yjdC (HTH-type transcriptional regulator YjdC) in Escherichia coli [P0ACU7]

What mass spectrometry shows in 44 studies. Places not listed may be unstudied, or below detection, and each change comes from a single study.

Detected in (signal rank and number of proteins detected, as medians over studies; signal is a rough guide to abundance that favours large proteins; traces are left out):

- cultured cells (Escherichia coli with Escherichia phage hildybeyeler); #680 of 2400 (1 study)
- biofilm; #790 of 2100 (2 studies, 700 to 880)
- cultured cells; #850 of 1900 (38 studies, middle half 750 to 1000)
- cultured cells (Escherichia coli with Piromyces finnis); #820 of 1600 (1 study)
- cultured cells (Escherichia coli with Escherichia virus T7); #1400 of 2700 (1 study)

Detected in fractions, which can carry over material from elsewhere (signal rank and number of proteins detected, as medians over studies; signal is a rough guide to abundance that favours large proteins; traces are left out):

- cultured cells, soluble fraction; #550 of 2100 (1 study)

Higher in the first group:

- exponential phase vs lag phase — Escherichia coli K-12 DH5α cells grown in M9LB medium — 1.5× (n=3)
- exponential phase vs lag phase — OOPS interphase (protein-RNA adducts) from UV-cross-linked Escherichia coli K-12 DH5α cells grown in M9LB medium — 1.7× (n=3)
- early stationary phase vs exponential phase — OOPS interphase (protein-RNA adducts) from UV-cross-linked Escherichia coli K-12 DH5α cells grown in M9LB medium — 1.4× (n=3)
- Resc4 expression vs natural metC expression — soluble fraction of E. coli delta metC cells grown in minimal medium to stationary phase — 1.7× (n=3)

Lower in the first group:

- 90 min outgrowth vs stationary phase (0 min) — Escherichia coli K-12 cells growing in LB — 6.4× (n=2)
- sdsR deletion vs wild type — Escherichia coli K-12 MG1655 cells grown in Gutnick minimal medium and nitrogen-starved for 24 h — 1.7× (n=3)
- hfq deletion vs wild type — Escherichia coli K-12 MG1655 cells grown in Gutnick minimal medium and nitrogen-starved for 24 h — 1.9× (n=3)
- 5x rnpA49 amplification vs rnpA49 parent, both at 40 C — Escherichia coli K-12 MG1655 cultures — 1.4× (n=2)
- corramycin (0.125x MIC) vs DMSO — Escherichia coli ATCC 25922 cells grown in LB to early stationary phase — 1.6× (n=4)
- K4M* strain vs K4e parental strain, during mevalonate production — engineered formatotrophic Escherichia coli K4 strains carrying the mevalonate pathway plasmid — 2.6× (n=4)
- evolved K4Me1 vs K4e parental strain, during mevalonate production — engineered formatotrophic Escherichia coli K4 strains carrying the mevalonate pathway plasmid — 2.9× (n=4)
- evolved K4Me2 vs K4e parental strain, during mevalonate production — engineered formatotrophic Escherichia coli K4 strains carrying the mevalonate pathway plasmid — 4.4× (n=4)
- glucose plus casamino acids vs glucose only, wild type — Escherichia coli BW25113 cells grown in M9 minimal medium — 1.5× (n=3)
- glucose plus casamino acids vs glucose only, strain LY177 — Escherichia coli cells grown in M9 minimal medium — 1.9× (n=3)

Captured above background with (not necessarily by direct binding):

- probe A-PM-P2 50 µM vs DMSO — probe-labelled Escherichia coli K-12 cells, avidin pull-down — 6.3× (n=4)

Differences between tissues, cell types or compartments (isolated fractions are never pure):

- outer membrane vesicles vs parent whole bacteria — Escherichia coli cultured cells — 6.6× lower (n=3)